Title: Sus scrofa LOC100623720 (collagen alpha-1(VI) chain)

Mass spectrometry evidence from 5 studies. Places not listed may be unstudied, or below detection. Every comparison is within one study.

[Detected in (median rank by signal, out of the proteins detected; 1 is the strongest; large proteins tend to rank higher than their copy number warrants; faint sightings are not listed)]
• lung lower lobe [no. 64 of 3200 (1 study)]
• lung upper lobe [no. 84 of 2900 (1 study)]
• lung [no. 120 of 2400 (1 study)]
• heart left ventricle [no. 230 of 1300 (1 study)]
• airway leukocytes [no. 810 of 2400 (1 study)]

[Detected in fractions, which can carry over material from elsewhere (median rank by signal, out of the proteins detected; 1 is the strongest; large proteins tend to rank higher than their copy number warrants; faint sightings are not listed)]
• small intestine, decellularized extracellular matrix [no. 1 of 320 (1 study)]
• stomach, decellularized extracellular matrix [no. 9 of 310 (1 study)]
• liver, microsomes [no. 380 of 1600 (1 study)]